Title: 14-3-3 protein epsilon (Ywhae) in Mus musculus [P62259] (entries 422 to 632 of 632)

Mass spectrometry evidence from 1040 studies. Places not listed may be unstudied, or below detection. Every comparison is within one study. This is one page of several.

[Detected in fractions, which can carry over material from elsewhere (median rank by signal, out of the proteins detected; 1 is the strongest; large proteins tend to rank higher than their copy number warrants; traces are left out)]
- small intestinal epithelial cells, cytosol; rank 83 of 4900 (1 study)
- tail tendon, soluble fraction; rank 60 of 2600 (1 study)
- bone marrow neutrophils, neutrophil extracellular traps (Mus musculus with SFTS virus); rank 78 of 4200 (1 study)
- bone marrow c-Kit+ cells, culture medium; rank 42 of 1000 (1 study)
- mast cells, secretome; rank 25 of 340 (1 study)
- embryonic stem cells, mitotic chromosomes; rank 76 of 3100 (1 study)
- brain, synaptosomes; rank 58 of 1800 (1 study)
- C2C12 myotubes, culture medium; rank 48 of 1200 (1 study)
- embryonic fibroblasts, cytoplasm; rank 62 of 2000 (1 study)
- bone marrow-derived macrophages, culture medium; rank 49 of 1200 (1 study)
- brain, membranes; rank 88 of 3700 (4 studies, 27 to 450)
- HCA1 hepatocellular carcinoma cells, extracellular vesicles; rank 35 of 560 (1 study)
- bone marrow-derived macrophages, extracellular vesicles; rank 43 of 830 (1 study)
- cerebellum, synaptic membranes; rank 82 of 3000 (1 study)
- skeletal muscle, cytosol; rank 58 of 1500 (1 study)
- brain endothelial cells, culture medium; rank 68 of 2000 (1 study)
- brain, mitochondria; rank 74 of 2400 (3 studies, 61 to 110)
- lung, nuclear extract; rank 130 of 7400 (1 study)
- cultured cancer cell lines, extracellular vesicles; rank 57 of 1400 (1 study)
- gastrocnemius muscle, soluble fraction; rank 100 of 4300 (1 study)
- sciatic nerve, myelin; rank 50 of 1000 (1 study)
- epiblast stem cells, chromatin; rank 100 of 4000 (1 study)
- mast cell intracellular traps, secretome; rank 34 of 440 (1 study)
- brain, amyloid plaques; rank 41 of 610 (1 study)
- bone marrow neutrophils, neutrophil extracellular traps; rank 120 of 4600 (1 study)
- B16-F10 cells, extracellular vesicles; rank 64 of 1400 (2 studies, 51 to 78)
- hepatocytes, culture medium; rank 64 of 1400 (1 study)
- MC3T3-E1 cells, matrix vesicles; rank 74 of 1600 (1 study)
- prefrontal cortex, synaptic membranes; rank 100 of 3100 (1 study)
- brain, nucleus; rank 100 of 3100 (1 study)
- early differentiated embryonic stem cells, chromatin; rank 120 of 4200 (1 study)
- striatum, crude synaptosomes; rank 55 of 830 (1 study)
- hepatic stellate cells, cytosol; rank 110 of 3100 (1 study)
- frontal cortex, synaptosomes; rank 100 of 3000 (1 study)
- brain, extracellular vesicles; rank 83 of 1700 (4 studies, 33 to 180)
- lung, soluble fraction; rank 88 of 1900 (1 study)
- tail tendon, high salt/SDS extract; rank 69 of 1100 (1 study)
- retina photoreceptor segments, photoreceptor segments; rank 110 of 3000 (1 study)
- B16-F1R2 cells, extracellular vesicles; rank 80 of 1500 (1 study)
- embryonic fibroblasts, culture medium; rank 100 of 2300 (2 studies, 41 to 160)
- bone marrow, cytoplasm; rank 190 of 7300 (1 study)
- cortical neurons, membranes; rank 97 of 1900 (1 study)
- B16-F1 cells, extracellular vesicles; rank 84 of 1500 (1 study)
- liver, cytoplasm; rank 180 of 6600 (1 study)
- embryonic stem cells, acid-extracted histones; rank 77 of 1200 (1 study)
- embryonic stem cells, nucleus; rank 140 of 4200 (3 studies, 32 to 600)
- 67NR cells, extracellular vesicles; rank 52 of 510 (1 study)
- Melan-A cells, extracellular vesicles; rank 67 of 830 (1 study)
- synaptosomes; rank 110 of 2300 (2 studies, 83 to 140)
- MH-S cells, extracellular vesicles; rank 150 of 4300 (1 study)
- dermal microvascular endothelial cells, extracellular vesicles; rank 140 of 3300 (1 study)
- skeletal muscle, soluble fraction; rank 140 of 3100 (1 study)
- embryonic fibroblasts, membranes; rank 150 of 3700 (1 study)
- lung, insoluble fraction; rank 110 of 2000 (1 study)
- retina outer nuclear layer, outer nuclear layer; rank 140 of 3200 (1 study)
- 3T3-J2 fibroblasts, culture medium; rank 85 of 1100 (1 study)
- spleen macrophages, culture medium; rank 44 of 280 (1 study)
- RAW264.7 cells, culture medium; rank 69 of 680 (1 study)
- striatum, synaptic mitochondria; rank 87 of 1000 (1 study)
- testis, 80S ribosomes; rank 100 of 1400 (1 study)
- lung, extracellular vesicles; rank 140 of 2600 (1 study)
- dental epithelium, nucleus; rank 130 of 2000 (1 study)
- mesothelial cells, membranes; rank 220 of 6000 (1 study)
- 4T1 cells, small extracellular vesicles; rank 170 of 3300 (2 studies, 110 to 230)
- hippocampus, P2 membrane fraction; rank 160 of 2900 (1 study)
- K7M2 cells, extracellular vesicles; rank 81 of 700 (1 study)
- embryonic stem cells, cell surface; rank 99 of 1000 (1 study)
- embryonic stem cells, chromatin; rank 190 of 3500 (5 studies, 120 to 310)
- skeletal muscle, myofibrillar fraction; rank 100 of 1100 (1 study)
- kidney, nuclear extract; rank 270 of 7200 (1 study)
- 4T1 cells, microvesicles; rank 70 of 460 (1 study)
- GT1-7 cells, light organelle pellet; rank 190 of 3500 (1 study)
- embryonic stem cells, nuclear extract; rank 190 of 3200 (2 studies, 71 to 300)
- iKras PDAC cells, OOPS organic phase; rank 170 of 2600 (1 study)
- heart, membranes; rank 210 of 3800 (2 studies, 160 to 260)
- pancreas, extracellular matrix-enriched fraction; rank 120 of 1200 (1 study)
- neocortex, polysomes; rank 160 of 2000 (1 study)
- 4T1 cells, extracellular vesicles; rank 130 of 1100 (1 study)
- reprogrammed hepatocytes, culture medium; rank 160 of 1700 (1 study)
- liver, nucleus; rank 210 of 2800 (1 study)
- hippocampus, synaptic membranes; rank 210 of 2900 (1 study)
- cytotoxic T cells, culture medium; rank 130 of 1000 (1 study)
- GT1-7 cells, mitochondria; rank 240 of 3400 (1 study)
- dental epithelium, cytoplasm; rank 120 of 790 (1 study)
- cytotoxic T cells, extracellular vesicles; rank 140 of 1100 (2 studies, 34 to 250)
- Matrigel, extracellular matrix; rank 96 of 460 (1 study)
- J774 macrophages, light membranes; rank 250 of 3100 (1 study)
- RAW264.7 cells, phagosomes; rank 240 of 2800 (1 study)
- cerebral cortex, synaptic fraction; rank 180 of 1700 (1 study)
- pancreatic stellate cells, culture medium; rank 73 of 260 (1 study)
- brain, peptide fraction (molecular weight cut-off filtrate); rank 120 of 630 (1 study)
- triceps brachii muscle, myofibrillar fraction; rank 100 of 460 (1 study)
- primary hepatocytes, culture medium; rank 260 of 2900 (1 study)
- pachytene/diplotene/diakinesis spermatocytes, chromatin; rank 220 of 2000 (1 study)
- liver, post-nuclear supernatant; rank 300 of 3800 (1 study)
- 4T1 cells, big extracellular vesicles; rank 120 of 620 (1 study)
- C2C12 cells, nucleus; rank 380 of 5800 (1 study)
- neocortex, 80S ribosomes; rank 230 of 2200 (1 study)
- blood plasma, extracellular vesicles; rank 170 of 1200 (2 studies, 160 to 180)
- brown adipose tissue, mitochondria; rank 330 of 4300 (1 study)
- dermal fibroblasts, culture medium; rank 170 of 1200 (2 studies, 91 to 260)
- RAW264.7 cells, extracellular vesicles; rank 160 of 930 (1 study)
- brain, myelin; rank 180 of 1000 (3 studies, 130 to 280)
- intestinal organoids, mitochondria; rank 290 of 2700 (1 study)
- brain, RNA-bound proteins (XRNAX); rank 150 of 670 (1 study)
- liver, membranes; rank 370 of 3500 (1 study)
- triceps brachii muscle, soluble fraction; rank 170 of 720 (1 study)
- heart left ventricle, soluble fraction; rank 420 of 3800 (1 study)
- MC3T3-E1 osteoblasts, extracellular vesicles; rank 170 of 650 (1 study)
- cerebral cortex, synaptic membranes; rank 230 of 1100 (1 study)
- small intestinal epithelial cells, membranes; rank 560 of 6400 (1 study)
- RAW264.7 cells, exosomes; rank 200 of 790 (1 study)
- macrophages, ribosomes; rank 270 of 1400 (1 study)
- heart, mitochondria; rank 300 of 1700 (4 studies, 200 to 730)
- MIN6 cells, extracellular vesicles; rank 230 of 1100 (1 study)
- retina, membranes; rank 380 of 2600 (2 studies, 230 to 530)
- liver, nuclear extract; rank 610 of 6500 (1 study)
- Engelbreth-Holm-Swarm sarcoma, extracellular matrix; rank 320 of 1600 (1 study)
- kidney, extracted fraction; rank 380 of 2300 (1 study)
- adipocytes, extracellular vesicles; rank 350 of 1800 (1 study)
- bone marrow, membranes; rank 780 of 8500 (1 study)
- splenic dendritic cells, plasma membrane; rank 310 of 1400 (1 study)
- B16-F10 cells, protein aggregates; rank 320 of 1400 (1 study)
- skeletal muscle, insoluble fraction; rank 360 of 1800 (1 study)
- hepatic stellate cells, membranes; rank 600 of 3900 (1 study)
- forebrain, integral membranes; rank 430 of 1900 (1 study)
- brown adipocytes, mitochondria; rank 600 of 3200 (1 study)
- primary hepatocytes, insoluble fraction; rank 530 of 2200 (1 study)
- liver, pericentric heterochromatin; rank 550 of 2100 (1 study)
- urinary bladder, integral membranes; rank 510 of 1800 (1 study)
- bone marrow-derived dendritic cells, phagosomes; rank 570 of 2300 (1 study)
- lung, integral membranes; rank 570 of 2200 (1 study)
- iKras PDAC cells, RNA-bound proteins (OOPS interface); rank 570 of 2200 (1 study)
- brain, pericentric heterochromatin; rank 660 of 2800 (1 study)
- bone marrow-derived macrophages, phagosomes; rank 580 of 2100 (1 study)
- hippocampus, autophagic vesicles; rank 540 of 1800 (1 study)
- induced regulatory T cells, cell surface; rank 620 of 2400 (1 study)
- pluripotent stem cells, chromatin; rank 1100 of 5600 (1 study)
- liver, extracellular matrix; rank 850 of 2800 (1 study)

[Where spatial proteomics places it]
- cytosol; RAW264.7 cells
- cytoplasm; liver

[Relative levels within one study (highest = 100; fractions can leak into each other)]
- brain 100, liver 52, kidney 47
- thymus 100, spleen 56, lung 46, kidney 23
- morula 100, 4-cell embryo 94, late 2-cell embryo 79, 8-cell embryo 74, down to blastocyst 37
- brain nucleus 100, liver nucleus 60, liver pericentric heterochromatin 7, brain pericentric heterochromatin 7
- microglia 100, cultured microglia 73, BV-2 cells 38
- brain 100, kidney 34, liver 27
- skeletal muscle 100, brain 96, heart 73, subcutaneous white adipose tissue 56, down to liver 28
- fractions of neural stem cells: cytosol 100, whole 52, nucleus 15

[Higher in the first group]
- LPS + IL-4 stimulation vs naive, in primary B cells from mouse lymph nodes, activated in culture: 1.8× (n=3)
- activated vs naive, in primary B cells from mouse lymph nodes: 2.4× (n=3)
- anti-CD40 (40 h) vs naive, in B cells purified from lymph nodes of adult C57BL/6 mice: 1.6× (n=3)
- anti-IgM (40 h) vs naive, in B cells purified from lymph nodes of adult C57BL/6 mice: 1.9× (n=3)
- anti-IgM + anti-CD40 (40 h) vs naive, in B cells purified from lymph nodes of adult C57BL/6 mice: 2× (n=3)
- anti-IgM + anti-CD40 + IL-4 (40 h) vs naive, in B cells purified from lymph nodes of adult C57BL/6 mice: 1.9× (n=3)
- anti-IgM + IL-4 (40 h) vs naive, in B cells purified from lymph nodes of adult C57BL/6 mice: 1.7× (n=3)
- mTOR inhibitor (5 days) vs normal E4.5, in single pre-implantation mouse embryos: 1.5× (n=4)
- Stab1 knockout vs Stab1 wild type, both on ApoE knockout background, in blood plasma of ApoE knockout mice: 3× (n=5)
- 12 days after Trypanosoma brucei brucei infection vs before infection, in haptoglobin-knockout mice, in blood plasma of haptoglobin-knockout mice: 1.7× (n=3)
- 18 months vs 3 months of age, A30P transgenic, in cerebrospinal fluid of mice: 4.4× (n=6)
- differentiated enterocyte-like state (Wnt inhibition with IWP-2) vs crypt-like state (Wnt stimulation with CHIR99021), in mini-gut organoids grown from mouse Lgr5+ intestinal stem cells in Matrigel: 1.5× (n=3)
- differentiated (Wnt inhibition, IWP-2) vs crypt-like (Wnt stimulation, CHIR99021), in mini-gut organoids grown in Matrigel from mouse Lgr5+ intestinal stem cells: 1.5× (n=3)
- hepatocyte-specific Atg7 knockout vs control, in cytoplasmic fraction of livers from 3-month-old C57BL/6 mice: 1.6×
- 24 h 2D culture of primary hepatocytes vs whole liver, in primary hepatocytes isolated from liver of adult male C57BL/6NTac mice and 2D-cultured vs liver of adult male C57BL/6NTac mice: 1.7× (n=8)
- smooth muscle-specific LRP1 knockout vs wild type, in superior mesenteric artery of 14-week-old mice: 2.6× (n=4)

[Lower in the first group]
- blastocyst vs full-grown oocyte, in blastocysts from C57BL/6J female x PWK/PhJ male mice, cultured in vitro from 8-cell embryos vs full-grown oocytes of C57BL/6J female mice: 2.8× (n=2)
- LPS (48 h) vs unchallenged, mannose receptor knockout mice, in bronchoalveolar lavage fluid of mice: 2.3×
- wild-type C. rodentium-attached cells (6 dpi) vs uninfected, in EpCAM+ colonic epithelial cells sorted from distal colon of C57BL/6 mice: 2× (n=3)
- CRM12 C. rodentium-attached cells (6 dpi) vs uninfected, in EpCAM+ colonic epithelial cells sorted from distal colon of C57BL/6 mice: 1.9× (n=3)
- C. rodentium-attached vs non-attached cells, wild-type infection at 6 dpi, in EpCAM+ colonic epithelial cells sorted from distal colon of C57BL/6 mice: 1.3× (n=3)
- CYLD-deficient vs wild-type, day 3 of reprogramming, in mouse embryonic fibroblasts and early iPSC colonies during reprogramming with Yamanaka factors: 1.7× (n=3)
- CYLD-deficient vs wild-type, day 4 of reprogramming, in mouse embryonic fibroblasts and early iPSC colonies during reprogramming with Yamanaka factors: 2.4× (n=3)
- wild-type Citrobacter rodentium infection vs uninfected, in intestinal epithelial cells isolated from the colon of mice: 1.5× (n=2)
- DEN-induced tumor vs nontumor tissue of DEN-treated mice, in mitochondria isolated from liver of adult C3H/HeJ mice: 2.3× (n=9)
- high-fat diet steatosis vs control diet, in extracellular vesicles secreted from mouse liver: 2.8× (n=10)
- old vs young, in back skin of mice: 2× (n=4)

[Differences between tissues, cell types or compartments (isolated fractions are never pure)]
- MoVes vs small EVs, in extracellular vesicles from mouse 4T1 breast cancer cells: 2.1× higher (n=3)
- MDVs vs parental mitochondria, PINK1 wild-type, in Mus musculus brain: 4.6× lower (n=3)
- MDVs vs parental mitochondria, PINK1 knockout, in Mus musculus brain: 3.3× lower (n=3)
- pericentric heterochromatin vs whole nuclei, brain, in Mus musculus brain: 9.9× lower (n=3)
- brain capillary fraction vs whole brain lysate, in Mus musculus: 9.2× lower (n=4)
- isolated brain endothelial cells vs full brain tissue, in Mus musculus: 1.6× lower (n=4)
- cerebellum vs hippocampus, males, in Mus musculus synaptic membranes: 1.5× higher (n=4)
- dorsal spinal cord vs dorsal root ganglia, in Mus musculus: 1.6× higher (n=6)
- kidney vs brain, in Mus musculus: 2.2× lower (n=2)
- kidney vs brain, in Mus musculus: 3× lower (n=2)
- kidney vs liver, ZT4, in Mus musculus nuclear extract: 2.1× higher (n=3)
- kidney vs liver, ZT7, in Mus musculus nuclear extract: 2.3× higher (n=3)
- liver vs brain, in Mus musculus: 1.9× lower (n=2)
- liver vs brain, in Mus musculus: 3.8× lower (n=2)
- lung vs kidney, in Mus musculus: 1.7× higher (n=3)
- lung vs liver, in Mus musculus membranes: 2.6× lower (n=3)
- lung vs liver, ZT7, in Mus musculus nuclear extract: 4.3× higher (n=3)
- lung vs liver, ZT10, in Mus musculus nuclear extract: 2.4× higher (n=3)
- nucleus vs whole cell input, in mouse neural stem cells: 3.6× lower (n=4)
- nucleus vs cytosol, in mouse neural stem cells: 6.9× lower (n=4)
- sorted mast cells vs total peritoneal exudate cells, in Mus musculus: 1.6× higher (n=6)
- pDC vs cDC2, in Mus musculus: 1.6× higher (n=4)
- type IIx vs type I fibers, in myosin-heavy-chain-immunolabeled, laser-microdissected skeletal muscle fibers from soleus and tibialis anterior of wild-type mice: 1.8× lower (n=13)
- epithelial cell-enriched fraction vs whole jejunum tissue, in Mus musculus: 2× lower (n=9)
- TIS vs parental cell lysate, in Mus musculus T-cell blasts: 2.9× higher (n=3)
- exosomes vs parental cell lysate, in Mus musculus T-cell blasts: 3.2× higher (n=3)
- TIS vs parental cell lysate, in Mus musculus T-cell blasts: 3.8× higher (n=3)
- exosomes vs parental cell lysate, in Mus musculus T-cell blasts: 2.1× higher (n=3)
- thymus vs spleen, in Mus musculus: 1.5× higher (n=3)

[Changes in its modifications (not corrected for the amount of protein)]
- K106 ubiquitylation (GlyGly on lysine) (P62259): MuRF1 overexpression vs empty vector control, in tibialis anterior muscle of adult C57BL/6 mice electroporated with plasmid: quantified only in MuRF1 overexpression (n=4)
- S210 phosphorylation (P62259): Fgfr2 lacking exon 18 fused to Bicc1 vs full-length Fgfr2 fused to Bicc1, in mouse NMuMG mammary epithelial cells stably expressing the indicated construct: 1.7× lower (n=3)
- S233 phosphorylation (P62259): human ULK1 re-expression vs vector control, both starved in HBSS, in ULK1/ULK2 double knockout mouse embryonic fibroblasts: 5.4× higher (n=5)
- S233 phosphorylation (P62259): etoposide (0.5 µM, 4 h) vs untreated, in mouse embryonic stem cells grown in SILAC medium: 4.6× higher (n=2)
- S46 phosphorylation (P62259): JAK2 V617F vs wild-type JAK2, both untreated, in mouse Ba/F3 pro-B cells expressing JAK2: quantified only in WT untreated (n=4)
- S46 phosphorylation (P62259): EPO vs untreated, wild-type JAK2, in mouse Ba/F3 pro-B cells expressing JAK2: quantified only in WT untreated (n=4)